**Mtm1 (Myotubularin) in Mus musculus [Q9Z2C5]**

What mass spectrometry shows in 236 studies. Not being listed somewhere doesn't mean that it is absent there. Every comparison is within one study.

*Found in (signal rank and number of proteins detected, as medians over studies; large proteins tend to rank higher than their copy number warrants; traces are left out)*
  cardiomyocytes: #1100 of 5800 (2 studies, 810 to 1500)
  heart left ventricle: #1000 of 4600 (4 studies, 860 to 1500)
  forearm bone: #1200 of 6400 (1 study)
  pluripotent stem cells: #1500 of 7000 (1 study)
  quadriceps muscle: #1100 of 3100 (3 studies, 470 to 1900)
  alveolar macrophages: #1300 of 4000 (1 study)
  soleus muscle: #1500 of 4900 (4 studies, 960 to 1900)
  skeletal muscle: #1300 of 3500 (12 studies, middle half 1200 to 1600)
  gastrocnemius muscle: #1300 of 3400 (5 studies, 790 to 1900)
  colon epithelial cells: #2000 of 7300 (2 studies, 1700 to 2400)
  blood myeloid cells: #1800 of 6000 (1 study)
  heart: #1600 of 4400 (23 studies, middle half 1300 to 1900)
  left atrium: #1800 of 5300 (2 studies, 1100 to 2400)
  Hoxb8-derived macrophages: #1700 of 4300 (1 study)
  pelvis: #2000 of 6100 (1 study)
  ileum: #2000 of 6100 (1 study)
  proximal colon: #2000 of 5900 (1 study)
  bone marrow neutrophils: #1700 of 4100 (2 studies, 1200 to 2200)
  blood basophils: #1600 of 3700 (1 study)
  diaphragm: #2100 of 6100 (1 study)
  glomeruli: #2600 of 9700 (1 study)
  triceps brachii muscle: #1200 of 2000 (1 study)
  tibialis anterior muscle: #1200 of 2000 (3 studies, 960 to 1600)
  distal colon: #2100 of 6000 (1 study)
  right ventricle: #1900 of 4900 (3 studies, 1100 to 2300)
  right atrium: #2000 of 5500 (2 studies, 1200 to 2800)
  left ventricle: #1900 of 4800 (5 studies, 720 to 2300)
  intestinal epithelial cells: #2400 of 7300 (1 study)
  peritoneal macrophages: #2300 of 6800 (1 study)
  small intestine: #2200 of 6000 (2 studies, 2100 to 2400)
  heart infarct border zone: #1600 of 2900 (1 study)
  femur: #2300 of 6200 (1 study)
  large intestine: #2500 of 7300 (1 study)
  hepatocytes: #2400 of 6600 (3 studies, 2300 to 4200)
  muscle: #1800 of 3500 (1 study)
  bone marrow-derived macrophages: #2400 of 6200 (7 studies, 1300 to 2600)
  lung neutrophils: #2000 of 4200 (1 study)
  preosteoclasts: #2400 of 5600 (1 study)
  muscle-tendon junction: #1900 of 3400 (1 study)
  colon: #2900 of 7500 (5 studies, 2600 to 4300)
  mini-oocytes: #2700 of 6000 (1 study)
  rectus femoris muscle: #1900 of 2700 (1 study)
  liver sinusoidal endothelial cells: #2900 of 6500 (1 study)
  spinal cord macrophages: #3300 of 8400 (1 study)
  paw skin: #3000 of 6900 (2 studies)
  nucleus pulposus: #2400 of 4300 (1 study)
  cecum: #2500 of 4200 (1 study)
  liver endothelial cells: #2400 of 4100 (1 study)
  epididymal white adipose tissue: #3000 of 6200 (3 studies, 3000 to 4600)
  pancreas: #3400 of 7400 (2 studies, 3200 to 3500)
  adipose tissue: #3200 of 6500 (1 study)
  kidney glomerulus: #3700 of 8800 (1 study)
  liver: #3100 of 5900 (39 studies, middle half 2600 to 3500)
  intestine: #3500 of 7600 (3 studies, 2900 to 5100)
  podocytes: #3500 of 7400 (1 study)
  peritoneal exudate cells: #2800 of 4700 (1 study)
  splenic red pulp macrophages: #3300 of 6400 (1 study)
  retina: #3400 of 6500 (2 studies, 1900 to 4800)
  MutuDC cells: #3400 of 6400 (1 study)
  submandibular gland: #2600 of 3900 (1 study)
  colon epithelium (Mus musculus with Citrobacter rodentium): #3300 of 6300 (1 study)
  spleen: #3800 of 8200 (6 studies, 3100 to 5300)
  brain endothelial cells: #3600 of 7200 (1 study)
  γδT17 cells: #3300 of 6100 (1 study)
  BV-2 cells: #3800 of 8100 (1 study)
  forebrain: #3700 of 7600 (1 study)
  B cells: #3500 of 6800 (2 studies, 3200 to 3900)
  lung: #3600 of 6600 (9 studies, middle half 3200 to 3800)
  AML cells: #3300 of 5600 (1 study)
  kidney tubules: #3600 of 6600 (1 study)
  embryonic stem cells: #3500 of 6100 (5 studies, 3000 to 4000)
  kidney: #3600 of 6300 (12 studies, middle half 3200 to 3800)
  peritoneal mast cells: #3100 of 4700 (1 study)
  midbrain: #3300 of 5100 (1 study)
  bEnd.3 cells: #3300 of 5300 (2 studies, 3100 to 3500)
  IMG microglial cells: #4000 of 7700 (2 studies, 3800 to 4300)
  cultured microglia: #3800 of 7000 (1 study)
  astrocytes: #3600 of 6200 (1 study)
  pericytes: #3300 of 5000 (1 study)
  small intestine epithelium: #3300 of 4900 (1 study)
  bone marrow inflammatory monocytes: #3900 of 6700 (1 study)
  gonadal adipose tissue: #3900 of 6400 (1 study)
  bone marrow: #4200 of 7600 (2 studies, 3700 to 4800)
  gonadal white adipocytes: #4300 of 7600 (1 study)
  sciatic nerve: #4100 of 7100 (2 studies, 3600 to 4700)
  brown adipose tissue: #3800 of 6000 (5 studies, 2300 to 4500)
  stomach: #4200 of 7400 (2 studies, 3700 to 4700)
  thalamus: #4700 of 8800 (1 study)
  mammary xenograft tumor (Homo sapiens with Mus musculus): #4500 of 8100 (1 study)
  thoracic aorta: #4500 of 7900 (1 study)
  testis: #4600 of 8400 (3 studies, 4600 to 5600)
  hippocampus: #4200 of 6800 (6 studies, 3500 to 5000)
  MIN6 cells: #4700 of 8300 (1 study)
  visceral adipose tissue: #4800 of 8700 (1 study)
  striatum: #4000 of 6100 (4 studies, 3400 to 4500)
  subcutaneous adipose tissue: #4800 of 8700 (1 study)
  cerebellum: #4200 of 6700 (4 studies, 3400 to 4600)
  embryonic fibroblasts: #4300 of 6700 (3 studies, 3000 to 6200)
  subcutaneous white adipose tissue: #4400 of 7100 (2 studies, 3800 to 5000)
  brain: #4500 of 7400 (9 studies, middle half 4500 to 5000)
  N9 microglia: #4300 of 6300 (1 study)
  glomerulus: #4600 of 7200 (2 studies, 3600 to 5500)
  CD4+ T cells: #4700 of 7500 (2 studies, 4200 to 5300)
  cortical astrocytes: #4400 of 6500 (1 study)
  pancreatic islets: #5200 of 8500 (2 studies, 4600 to 5700)
  dorsal root ganglion: #5300 of 8800 (2 studies, 5200 to 5400)
  microglia: #5300 of 8500 (2 studies, 4300 to 6300)
  NIH-3T3 cells: #4700 of 6800 (1 study)
  lung fibroblasts: #4900 of 7100 (1 study)
  thymus: #5200 of 7900 (2 studies, 5100 to 5200)
  C2C12 cells: #5000 of 7200 (1 study)
  cerebral cortex: #5500 of 8600 (1 study)

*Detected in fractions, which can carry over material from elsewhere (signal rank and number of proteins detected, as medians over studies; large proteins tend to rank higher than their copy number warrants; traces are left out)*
  heart left ventricle, soluble fraction: #440 of 3800 (1 study)
  gastrocnemius muscle, soluble fraction: #1000 of 4300 (1 study)
  heart, membranes: #1400 of 4900 (1 study)
  bone marrow, cytoplasm: #2000 of 7300 (1 study)

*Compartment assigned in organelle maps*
  cytoplasm: liver

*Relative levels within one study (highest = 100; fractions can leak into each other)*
  left ventricle 100, right ventricle 99, left atrium 66, right atrium 46
  BV-2 cells 100, cultured microglia 67, microglia 17
  skeletal muscle 100, heart 72, large intestine 48, small intestine 46, down to brain 18
  paw skin 100, dorsal spinal cord 59, sciatic nerve 50, dorsal root ganglion 37

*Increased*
  4 weeks vs 1 week of age [brain of C57BL/6J mice]: 1.7x (n=9)
  2i + LIF medium vs serum + LIF medium [46C mouse embryonic stem cells]: 2.3x (n=2)
  differentiated enterocyte-like state (Wnt inhibition with IWP-2) vs crypt-like state (Wnt stimulation with CHIR99021) [mini-gut organoids grown from mouse Lgr5+ intestinal stem cells in Matrigel]: 2.5x (n=3)
  differentiated (Wnt inhibition, IWP-2) vs crypt-like (Wnt stimulation, CHIR99021) [mini-gut organoids grown in Matrigel from mouse Lgr5+ intestinal stem cells]: 2.5x (n=3)
  4 weeks vs 1 week of age [kidney of C57BL/6J mice]: 1.8x (n=10)
  ethanol vs untreated, in Bbs4 knockout cells [mouse kidney medullary (KM) cells]: quantified only in Bbs4 KO EtOH (n=3)
  4 weeks vs 1 week of age [spleen of C57BL/6J mice]: 1.7x (n=10)

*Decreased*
  LPS + IL-4 stimulation vs naive [primary B cells from mouse lymph nodes, activated in culture]: 2.9x (n=3)
  activated vs naive [primary B cells from mouse lymph nodes]: 4.1x (n=3)
  anti-CD40 + IL-4 (40 h) vs naive [B cells purified from lymph nodes of adult C57BL/6 mice]: 1.5x (n=3)
  anti-IgM (40 h) vs naive [B cells purified from lymph nodes of adult C57BL/6 mice]: 2x (n=3)
  anti-IgM + anti-CD40 (40 h) vs naive [B cells purified from lymph nodes of adult C57BL/6 mice]: 2x (n=3)
  anti-IgM + anti-CD40 + IL-4 (40 h) vs naive [B cells purified from lymph nodes of adult C57BL/6 mice]: 2.2x (n=3)
  anti-IgM + IL-4 (40 h) vs naive [B cells purified from lymph nodes of adult C57BL/6 mice]: 1.8x (n=3)
  CD3/CD28 stimulation for 48 h vs not stimulated, Foxk1 knockout [CD8+ T cells from wild-type mice]: 1.6x (n=4)
  wild-type C. rodentium-attached cells (6 dpi) vs uninfected [EpCAM+ colonic epithelial cells sorted from distal colon of C57BL/6 mice]: 1.5x (n=3)
  CRM12 C. rodentium-attached cells (6 dpi) vs uninfected [EpCAM+ colonic epithelial cells sorted from distal colon of C57BL/6 mice]: 1.6x (n=3)
  24 h of epiblast-like cell induction vs untreated [mouse embryonic stem cells (E14TG2a) differentiated towards epiblast-like cells]: 2.1x (n=4)
  72 h of epiblast-like cell induction vs untreated [mouse embryonic stem cells (E14TG2a) differentiated towards epiblast-like cells]: quantified only in 0 min (n=4)
  serum/LIF steady state vs 2iL ground state [mouse E14Tg2a embryonic stem cells]: quantified only in 2iL ground state (n=3)
  epiblast-like stem cells (72 h) vs 2iL ground state [mouse E14Tg2a embryonic stem cells]: quantified only in 2iL ground state (n=3)
  2iL to serum/LIF for 1 day vs 2iL [mouse E14Tg2a embryonic stem cells]: 2.3x (n=3)
  2iL to serum/LIF for 3 days vs 2iL [mouse E14Tg2a embryonic stem cells]: quantified only in 2iL ground state (n=3); this study has 3 more such comparisons
  XO vs XX wild type [female 1.8 XX mouse embryonic stem cells]: 2.7x (n=6)
  Klhl13 and Dusp9 heterozygous deletion vs XX wild type [female 1.8 XX mouse embryonic stem cells]: 1.5x (n=6)
  epiblast-like cells (48 h differentiation) vs naive embryonic stem cells, both wild type [epiblast-like cells differentiated for 48 h from mouse J1 embryonic stem cells vs naive mouse J1 embryonic stem cells cultured in 2i/LIF]: 3x (n=3)
  48 h vs 0 h [mouse embryonic stem cell-derived gastruloids]: quantified only in 0 h (n=3)
  72 h vs 0 h [mouse embryonic stem cell-derived gastruloids]: quantified only in 0 h (n=3)
  96 h vs 0 h [mouse embryonic stem cell-derived gastruloids]: quantified only in 0 h (n=3)
  120 h vs 0 h [mouse embryonic stem cell-derived gastruloids]: quantified only in 0 h (n=3)
  heterozygous Chchd10 mutant knock-in vs wild type [heart tissue of mice]: 1.5x (n=4)
  Rbm20 P635L knock-in vs wild type [NP-40 soluble fraction of left ventricles of 14-17 week old mice]: 1.3x (n=6)
  Rbm20 R636Q knock-in vs wild type [NP-40 soluble fraction of left ventricles of 14-17 week old mice]: 1.4x (n=6)
  GCN2iB vs DMSO, in normal arginine medium [mouse MBEC4 brain microvascular endothelial cells]: 2x (n=3)
  GCN2iB vs DMSO, in low arginine medium [mouse MBEC4 brain microvascular endothelial cells]: 1.7x (n=3)
  postnatal day 15 vs day 10 [oocytes isolated from mouse ovaries]: 4x (n=6)
  Pkp2 conditional knockout vs control [right ventricle of mice]: 1.4x (n=5)
  high-fat diet, L-NAME and chronic hypoxia vs standard chow diet [right ventricle of adult mice]: 1.6x (n=4)

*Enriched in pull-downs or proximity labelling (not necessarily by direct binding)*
  neurofascin-155-TurboID proximity labelling vs no-TurboID control [streptavidin pull-downs from sternocleidomastoid muscle of biotin-injected mice]: quantified only in Nfasc-TurboID (n=2)

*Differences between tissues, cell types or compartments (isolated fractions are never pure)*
  dorsal spinal cord vs dorsal root ganglia [Mus musculus]: 1.6x higher (n=6)
  kidney vs brain [Mus musculus]: 1.4x higher (n=2)
  kidney vs liver, ZT4 [Mus musculus nuclear extract]: 1.6x lower (n=3)
  kidney vs liver, ZT7 [Mus musculus nuclear extract]: 1.7x lower (n=3)
  left atrium vs left ventricle [heart tissue of mice]: 1.5x lower (n=3)
  lung vs liver, ZT7 [Mus musculus nuclear extract]: 1.9x lower (n=3)
  right atrium vs right ventricle [heart tissue of mice]: 2.1x lower (n=3)
  tendon vs central muscle [soleus muscle of mice, dissected into parts]: 2.8x lower (n=4)